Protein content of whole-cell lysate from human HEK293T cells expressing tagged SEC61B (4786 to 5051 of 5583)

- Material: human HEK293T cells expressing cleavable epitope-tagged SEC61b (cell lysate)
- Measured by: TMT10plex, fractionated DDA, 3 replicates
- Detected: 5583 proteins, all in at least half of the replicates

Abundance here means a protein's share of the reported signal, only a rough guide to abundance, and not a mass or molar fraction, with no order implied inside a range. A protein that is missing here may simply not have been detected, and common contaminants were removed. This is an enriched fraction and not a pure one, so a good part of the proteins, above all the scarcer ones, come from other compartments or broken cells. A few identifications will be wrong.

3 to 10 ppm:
Alpha-aminoadipic semialdehyde synthase, mitochondrial (AASS); Active breakpoint cluster region-related protein (ABR); Lysophosphatidic acid phosphatase type 6 (ACP6); AarF domain-containing protein kinase 1 (ADCK1); Adipose-secreted signaling protein (ADISSP); RAC-alpha serine/threonine-protein kinase (AKT1); UDP-N-acetylglucosamine transferase subunit ALG13 (ALG13); Ankyrin repeat domain-containing protein 40 (ANKRD40); Serine/threonine-protein phosphatase 6 regulatory ankyrin repeat subunit C (ANKRD52); AP-2 complex subunit sigma (AP2S1).
Rho GTPase-activating protein 1 (ARHGAP1); Argininosuccinate lyase (ASL); Putative Polycomb group protein ASXL2 (ASXL2); 5-azacytidine-induced protein 2 (AZI2); Branched-chain-amino-acid aminotransferase, cytosolic (BCAT1); B-cell lymphoma/leukemia 10 (BCL10); BCLAF1 and THRAP3 family member 3 (BCLAF3); Breast cancer type 1 susceptibility protein (BRCA1); Calcium/calmodulin-dependent protein kinase type 1 (CAMK1); Soluble calcium-activated nucleotidase 1 (CANT1).
Caveolin-1 (CAV1); Core-binding factor subunit beta (CBFB); Chromobox protein homolog 2 (CBX2); Centrosomal protein CCDC61 (CCDC61); Coiled-coil domain-containing protein 82 (CCDC82); Coiled-coil domain-containing protein 85C (CCDC85C); Protein Daple (CCDC88C); G2/mitotic-specific cyclin-B2 (CCNB2); CD109 antigen (CD109); Chromodomain Y-like protein (CDYL).
Centrosomal protein of 170 kDa protein B (CEP170B); Centrosomal protein of 295 kDa (CEP295); Centrosomal protein of 57 kDa (CEP57); Cilia- and flagella-associated protein 410 (CFAP410); Cell growth regulator with RING finger domain protein 1 (CGRRF1); Rab proteins geranylgeranyltransferase component A 1 (CHM); CCR4-NOT transcription complex subunit 8 (CNOT8); Collagen alpha-2(IV) chain (COL4A2); COMM domain-containing protein 5 (COMMD5); 2-methoxy-6-polyprenyl-1,4-benzoquinol methylase, mitochondrial (COQ5).
Ubiquinone biosynthesis monooxygenase COQ6, mitochondrial (COQ6); Atypical kinase COQ8B, mitochondrial (COQ8B); Carnitine O-acetyltransferase (CRAT); Peroxisomal carnitine O-octanoyltransferase (CROT); Cystatin-C (CST3); Cullin-9 (CUL9); DDB1- and CUL4-associated factor 15 (DCAF15); DDB1- and CUL4-associated factor 6 (DCAF6); Phospholipase DDHD1 (DDHD1); DEP domain-containing protein 1B (DEPDC1B).
Probable ATP-dependent RNA helicase DHX34 (DHX34); Divergent protein kinase domain 2A (DIPK2A); DnaJ homolog subfamily C member 25 (DNAJC25); Denticleless protein homolog (DTL); Dystrobrevin alpha (DTNA); Cytoplasmic dynein 2 intermediate chain 1 (DYNC2I1); E3 ubiquitin-protein ligase DZIP3 (DZIP3); Transcription factor E2F4 (E2F4); Protein ECT2 (ECT2); Erythroid differentiation-related factor 1 (EDRF1).
Endonuclease/exonuclease/phosphatase family domain-containing protein 1 (EEPD1); Eukaryotic translation initiation factor 1 (EIF1); Eukaryotic translation initiation factor 2-alpha kinase 3 (EIF2AK3); eIF-2-alpha kinase GCN2 (EIF2AK4); Enolase-phosphatase E1 (ENOPH1); Band 4.1-like protein 5 (EPB41L5); Receptor tyrosine-protein kinase erbB-2 (ERBB2); Protein FAM193A (FAM193A); Glycosaminoglycan xylosylkinase (FAM20B); Protein FAM219B (FAM219B).
Protocadherin Fat 4 (FAT4); F-box only protein 11 (FBXO11); F-BAR and double SH3 domains protein 2 (FCHSD2); FGFR1 oncogene partner 2 (FGFR1OP2); Forkhead box protein O1 (FOXO1); Fucose-1-phosphate guanylyltransferase (FPGT); Extracellular matrix organizing protein FRAS1 (FRAS1); Ferric-chelate reductase 1 (FRRS1); UDP-glucose 4-epimerase (GALE); Non-lysosomal glucosylceramidase (GBA2).
Golgi SNAP receptor complex member 1 (GOSR1); Vasculin (GPBP1); Golgi pH regulator A (GPR89A); G-protein coupled receptor-associated sorting protein 2 (GPRASP2); G protein pathway suppressor 2 (GPS2); Maleylacetoacetate isomerase (GSTZ1); Transcription initiation factor IIB (GTF2B); General transcription factor IIH subunit 2 (GTF2H2); General transcription factor II-I repeat domain-containing protein 1 (GTF2IRD1); Heterogeneous nuclear ribonucleoprotein L-like (HNRNPLL).
Hippocalcin-like protein 1 (HPCAL1); Inactive hydroxysteroid dehydrogenase-like protein 1 (HSDL1); Intraflagellar transport protein 43 homolog (IFT43); Interleukin-6 receptor subunit beta (IL6ST); Integrator complex subunit 12 (INTS12); Interferon regulatory factor 2-binding protein 1 (IRF2BP1); Inositol-tetrakisphosphate 1-kinase (ITPK1); Kelch repeat and BTB domain-containing protein 4 (KBTBD4); Lysine-specific demethylase 3B (KDM3B); Uncharacterized protein KIAA0930 (KIAA0930).
Kinesin-like protein KIF16B (KIF16B); Kelch-like protein 36 (KLHL36); Krev interaction trapped protein 1 (KRIT1); Lysosome-associated membrane glycoprotein 2 (LAMP2); Ragulator complex protein LAMTOR3 (LAMTOR3); Ligand-dependent corepressor (LCOR); Lymphoid enhancer-binding factor 1 (LEF1); Limb region 1 protein homolog (LMBR1); Leucine-rich repeat and calponin homology domain-containing protein 1 (LRCH1); DISP complex protein LRCH3 (LRCH3).
Low-density lipoprotein receptor-related protein 11 (LRP11); E3 ubiquitin-protein transferase MAEA (MAEA); Melanoma-associated antigen B2 (MAGEB2); Glycoprotein endo-alpha-1,2-mannosidase-like protein (MANEAL); MAP kinase-activated protein kinase 5 (MAPKAPK5); Serine/threonine-protein kinase MARK1 (MARK1); MBT domain-containing protein 1 (MBTD1); Microspherule protein 1 (MCRS1); Calcium uniporter regulatory subunit MCUb, mitochondrial (MCUB); MTOR-associated protein MEAK7 (MEAK7).
Mediator of RNA polymerase II transcription subunit 1 (MED1); Mediator of RNA polymerase II transcription subunit 16 (MED16); RNA-binding protein MEX3A (MEX3A); Sodium-dependent glucose transporter 1 (MFSD4B); Major facilitator superfamily domain-containing protein 9 (MFSD9); Alpha-1,3-mannosyl-glycoprotein 4-beta-N-acetylglucosaminyltransferase B (MGAT4B); Mitochondrial intermediate peptidase (MIPEP); ER membrane protein complex subunit 5 (MMGT1); Methylmalonyl-CoA mutase, mitochondrial (MMUT); Motile sperm domain-containing protein 2 (MOSPD2).
55 kDa erythrocyte membrane protein (MPP1); Large ribosomal subunit protein mL50 (MRPL50); Large ribosomal subunit protein mL55 (MRPL55); Small ribosomal subunit protein bS16m (MRPS16); Peptide chain release factor 1-like, mitochondrial (MTRF1L); Unconventional myosin-X (MYO10); Alpha-N-acetylglucosaminidase (NAGLU); Nuclear factor of activated T-cells 5 (NFAT5); Protein Niban 2 (NIBAN2); Deaminated glutathione amidase (NIT1).
Omega-amidase NIT2 (NIT2); Non-structural maintenance of chromosomes element 4 homolog A (NSMCE4A); Cytosolic 5'-nucleotidase 3A (NT5C3A); Neurexophilin-4 (NXPH4); Protein BCAP (ODF2L); Opioid growth factor receptor (OGFR); Origin recognition complex subunit 4 (ORC4); Paralemmin-3 (PALM3); Peptidyl-glycine alpha-amidating monooxygenase (PAM); Protein mono-ADP-ribosyltransferase PARP16 (PARP16).
Alpha-parvin (PARVA); Pre-B-cell leukemia transcription factor 2 (PBX2); Protocadherin gamma-A11 (PCDHGA11); PEST proteolytic signal-containing nuclear protein (PCNP); Programmed cell death protein 5 (PDCD5); [Pyruvate dehydrogenase [acetyl-transferring]]-phosphatase 2, mitochondrial (PDP2); Prefoldin subunit 4 (PFDN4); Prefoldin subunit 6 (PFDN6); Polyhomeotic-like protein 1 (PHC1); Piezo-type mechanosensitive ion channel component 1 (PIEZO1).
GPI ethanolamine phosphate transferase 3, catalytic subunit (PIGO); PIH1 domain-containing protein 1 (PIH1D1); Polycystin-2 (PKD2); Lysosomal phospholipase A and acyltransferase (PLA2G15); Phospholipase D2 (PLD2); Phospholipid phosphatase 3 (PLPP3); Plexin-A3 (PLXNA3); DNA polymerase epsilon subunit 4 (POLE4); DNA polymerase theta (POLQ); DNA-directed RNA polymerase II subunit RPB7 (POLR2G).
Protein O-mannose kinase (POMK); Ribonuclease P protein subunit p20 (POP7); 5'-AMP-activated protein kinase catalytic subunit alpha-2 (PRKAA2); Serine/threonine-protein kinase D1 (PRKD1); Serine/threonine-protein kinase D2 (PRKD2); PH and SEC7 domain-containing protein 3 (PSD3); Prostaglandin E synthase 3 (PTGES3); Tyrosine-protein phosphatase non-receptor type 12 (PTPN12); Tyrosine-protein phosphatase non-receptor type 14 (PTPN14); Receptor-type tyrosine-protein phosphatase kappa (PTPRK).
Dihydropteridine reductase (QDPR); Sulfhydryl oxidase 1 (QSOX1); Ras-related protein Rab-7L1 (RAB29); Ras-related protein Rab-31 (RAB31); Ras-related protein Rab-32 (RAB32); Ribonucleoprotein PTB-binding 1 (RAVER1); RB-associated KRAB zinc finger protein (RBAK); Retinoblastoma-like protein 1 (RBL1); Roquin-1 (RC3H1); CAAX prenyl protease 2 (RCE1).
Tumor necrosis factor receptor superfamily member 19L (RELT); Raftlin (RFTN1); RING finger protein 145 (RNF145); Ribonuclease P protein subunit p14 (RPP14); Ras-responsive element-binding protein 1 (RREB1); Lysine-specific demethylase 9 (RSBN1); Protein strawberry notch homolog 2 (SBNO2); Syndecan-2 (SDC2); Serologically defined colon cancer antigen 8 (SDCCAG8); Selenocysteine insertion sequence-binding protein 2 (SECISBP2).
Selenoprotein S (SELENOS); SH3 domain-binding protein 1 (SH3BP1); E3 ubiquitin-protein ligase SHPRH (SHPRH); Signal-induced proliferation-associated 1-like protein 3 (SIPA1L3); NAD-dependent protein deacetylase sirtuin-2 (SIRT2); Spindle and kinetochore-associated protein 3 (SKA3); Excitatory amino acid transporter 1 (SLC1A3); Sodium/hydrogen exchanger 6 (SLC9A6); Sodium/hydrogen exchanger 9B2 (SLC9B2); Small nuclear ribonucleoprotein-associated proteins B and B' (SNRPB).
Son of sevenless homolog 1 (SOS1); Transcription factor SOX-12 (SOX12); Spatacsin (SPG11); Protein spinster homolog 1 (SPNS1); Sepiapterin reductase (SPR); Protein SPT2 homolog (SPTY2D1); RNA polymerase II subunit A C-terminal domain phosphatase SSU72 (SSU72); Serine/threonine-protein kinase 17B (STK17B); Stathmin-3 (STMN3); SUN domain-containing protein 2 (SUN2).
F-box-like/WD repeat-containing protein TBL1X (TBL1X); Methylcytosine dioxygenase TET1 (TET1); tRNA (32-2'-O)-methyltransferase regulator THADA (THADA); 52 kDa repressor of the inhibitor of the protein kinase (THAP12); THO complex subunit 7 (THOC7); Mitochondrial import inner membrane translocase subunit Tim21 (TIMM21); Transducin-like enhancer protein 4 (TLE4); Translation machinery-associated protein 16 (TMA16); Transmembrane protein 128 (TMEM128); Transmembrane protein 65 (TMEM65).
BTB/POZ domain-containing adapter for CUL3-mediated RhoA degradation protein 2 (TNFAIP1); Two pore channel protein 1 (TPCN1); E3 ubiquitin-protein ligase TRIM23 (TRIM23); E3 ubiquitin-protein ligase TRIM4 (TRIM4); E3 ubiquitin-protein ligase TRIM41 (TRIM41); TRIO and F-actin-binding protein (TRIOBP); Probable tRNA (uracil-O(2)-)-methyltransferase (TRMT44); tRNA selenocysteine 1-associated protein 1 (TRNAU1AP); tRNA-splicing endonuclease subunit Sen2 (TSEN2); Gamma-tubulin complex component 5 (TUBGCP5).
Thioredoxin domain-containing protein 11 (TXNDC11); S-adenosyl-L-methionine-dependent tRNA 4-demethylwyosine synthase TYW1 (TYW1); Ubiquitin-conjugating enzyme E2 E3 (UBE2E3); E3 ubiquitin-protein ligase UBR2 (UBR2); Uridine-cytidine kinase-like 1 (UCKL1); Vesicle transport protein USE1 (USE1); Vacuolar protein sorting-associated protein 41 homolog (VPS41); GATOR2 complex protein WDR24 (WDR24); WD repeat-containing protein 41 (WDR41); Serine/threonine-protein kinase WNK2 (WNK2).
E3 ubiquitin-protein ligase XIAP (XIAP); Zinc finger and BTB domain-containing protein 40 (ZBTB40); Zinc finger CCHC domain-containing protein 14 (ZCCHC14); E3 ubiquitin-protein ligase ZFP91 (ZFP91); 5'-3' DNA helicase ZGRF1 (ZGRF1); Zinc finger protein with KRAB and SCAN domains 1 (ZKSCAN1); Zinc finger protein 136 (ZNF136); Zinc finger protein 408 (ZNF408); Zinc finger protein 516 (ZNF516); Zinc finger protein 658 (ZNF658).
Zinc finger protein 668 (ZNF668); Zinc finger protein 687 (ZNF687); Zinc finger protein 696 (ZNF696); Zinc-regulated GTPase metalloprotein activator 1F (ZNG1F); Protein zyg-11 homolog B (ZYG11B); ZZ-type zinc finger-containing protein 3 (ZZZ3).